**HTB2 (Histone H2B.2) in Saccharomyces cerevisiae**

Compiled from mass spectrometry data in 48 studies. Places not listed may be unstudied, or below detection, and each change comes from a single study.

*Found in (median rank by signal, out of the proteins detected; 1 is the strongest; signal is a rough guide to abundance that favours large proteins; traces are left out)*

cultured cells — no. 200 of 3400 (40 studies, middle half 96 to 560)
yeast bread (Triticum aestivum with Saccharomyces cerevisiae) — no. 300 of 1400 (1 study)

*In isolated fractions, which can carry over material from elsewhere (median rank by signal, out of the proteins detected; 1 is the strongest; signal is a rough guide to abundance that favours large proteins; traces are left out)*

cultured cells, 6,000 g pellet — no. 10 of 4000 (1 study)
cultured cells, 3,000 g pellet — no. 13 of 3900 (1 study)
cultured cells, 1,000 g pellet — no. 15 of 3900 (1 study)
cultured cells, 12,000 g pellet — no. 23 of 3600 (1 study)
cultured cells, 24,000 g pellet — no. 66 of 3400 (1 study)
cultured cells, 78,000 g pellet — no. 100 of 2800 (1 study)
cultured cells, cytosol — no. 250 of 2600 (1 study)
cultured cells, nucleus — no. 320 of 3400 (2 studies, 300 to 350)
cultured cells, chromatin — no. 370 of 4300 (2 studies, 76 to 670)

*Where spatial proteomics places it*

nucleus — yeast cells

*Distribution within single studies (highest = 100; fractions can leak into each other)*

fractions of cultured cells: carbonate-washed membranes 100, crude membranes 97, whole 71, ER membranes, Rtn1 immunoisolation 23
fractions of cultured cells: 50 kDa filter retentate 100, 100 kDa filter retentate 15, 30 kDa filter retentate 1
fractions of cultured cells: 3,000 g pellet 100, 1,000 g pellet 96, 6,000 g pellet 78, 12,000 g pellet 75, down to cytosol 12

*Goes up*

nitrogen limitation (C/N 30) vs carbon limitation — Saccharomyces cerevisiae chemostat cultures at dilution rate 0.2 per hour — 2.3× (n=2)
nitrogen limitation (C/N 50) vs carbon limitation — Saccharomyces cerevisiae chemostat cultures at dilution rate 0.2 per hour — 3.4× (n=2)
nitrogen limitation (C/N 115) vs carbon limitation — Saccharomyces cerevisiae chemostat cultures at dilution rate 0.2 per hour — 4.1× (n=2)
tryptophan-lacking vs tryptophan-containing medium, both in hydroxyurea — ymr1∆ inp53∆ mutant Saccharomyces cerevisiae cells — 1.5× (n=3)

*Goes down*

Zeocin vs untreated, in wild-type cells — chromatin fraction of alpha-factor G1-arrested Saccharomyces cerevisiae cells — 5.3× (n=3)

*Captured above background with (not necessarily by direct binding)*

Sgo1-6His-3Flag pull-down vs untagged control — affinity purifications of Sgo1-6His-3Flag from Saccharomyces cerevisiae cells arrested in benomyl vs affinity purifications from Saccharomyces cerevisiae cells arrested in benomyl — 12× (n=3)
intermembrane space APEX vs no APEX, wild type — streptavidin pull-downs of biotinylated proteins from isolated mitochondria of Saccharomyces cerevisiae — quantified only in WT IMS-APEX (n=4)

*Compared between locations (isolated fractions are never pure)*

Elo3-isolated ER membranes vs whole cell lysate — Saccharomyces cerevisiae cells expressing Elo3 bait grown in SCD complete medium — 4× lower (n=3)
Rtn1-isolated ER membranes vs whole cell lysate — Saccharomyces cerevisiae cells expressing Rtn1 bait grown in SCD complete medium — 6.7× lower (n=3)